Negative-mode plasma lipidomics of diabetic versus normoglycemic non-obese diabetic (NOD) mice

In non-obese diabetic (NOD) mice, autoimmune destruction of pancreatic beta cells leads some animals to type 1 diabetes while others stay normoglycemic. At 36 weeks, mice were classed by blood glucose after a 4-hour fast (diabetic at 250 mg/dL or more). Their plasma lipids were compared by reversed-phase liquid chromatography with negative-mode electrospray mass spectrometry.

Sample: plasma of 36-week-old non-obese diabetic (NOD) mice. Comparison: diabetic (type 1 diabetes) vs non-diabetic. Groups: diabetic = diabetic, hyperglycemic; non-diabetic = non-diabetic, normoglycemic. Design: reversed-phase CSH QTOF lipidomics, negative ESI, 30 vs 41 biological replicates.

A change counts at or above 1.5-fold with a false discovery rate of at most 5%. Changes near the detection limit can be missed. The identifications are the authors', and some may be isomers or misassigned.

Of 31 compounds tested, none was higher and 13 lower in “diabetic” than in “non-diabetic”.

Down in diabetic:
• PI 38:5 — 3.7x, 28/30 agree
• Cer 42:2;O2 — 3x, 28/30 agree
• SM 42:2;O2 — 2.9x, 30/30 agree
• PI 36:4 — 2.5x, 30/30 agree
• PI 38:4 — 2.5x, 26/30 agree
• LPC 18:1 — 2.2x, 28/30 agree
• PI 40:6 — 2.2x, 26/30 agree
• PC 38:5 — 2.1x, 28/30 agree
• PC 38:6 — 2x, 26/30 agree
• LPC 16:0 — 2x, 29/30 agree
• PE P-38:6 — 2x, 27/30 agree
• PS 42:8 — 1.7x, 26/30 agree
• PC 36:4 — 1.7x, 26/30 agree

All of the changes are decreases, with PI 38:5 falling most, followed by very-long-chain ceramide and sphingomyelin species and other polyunsaturated phosphatidylinositols (PI 36:4, PI 38:4, PI 40:6). Two lysophosphatidylcholines and several polyunsaturated phosphatidylcholines also fall.